# Mrnip, MRN complex-interacting protein, Mus musculus [Q9D1F5]

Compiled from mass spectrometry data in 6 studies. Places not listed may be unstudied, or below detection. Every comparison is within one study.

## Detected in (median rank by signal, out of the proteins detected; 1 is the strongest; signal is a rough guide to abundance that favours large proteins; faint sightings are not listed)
embryonic stem cells: #5000 of 7700 (2 studies, 4900 to 5200)

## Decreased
Elp3 knockout vs control, both with 50 nM rapamycin, in mouse EPP2 pancreatic cancer cells with doxycycline-induced Cas9: 1.6-fold (n=5)
pathogenic Th2 (TSLP + anti-GITR) vs classical Th2 polarisation, in HDAC1 knockout cells, in in vitro polarised CD4+ T cells from spleen and lymph nodes of mice: 1.4-fold (n=4)

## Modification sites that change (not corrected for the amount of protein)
S132 phosphorylation (Q9D1F5): EPO vs untreated, wild-type JAK2, in mouse Ba/F3 pro-B cells expressing JAK2: 1.8-fold higher (n=4)
S132 phosphorylation (Q9D1F5): ruxolitinib and EPO vs EPO alone, wild-type JAK2, in mouse Ba/F3 pro-B cells expressing JAK2: 4.9-fold lower (n=4)
S140 phosphorylation (Q9D1F5): HBSS starvation (1 h) vs fed DMEM, in ULK1-re-expressing cells, in ULK1/ULK2 double knockout mouse embryonic fibroblasts: 1.7-fold higher (n=5)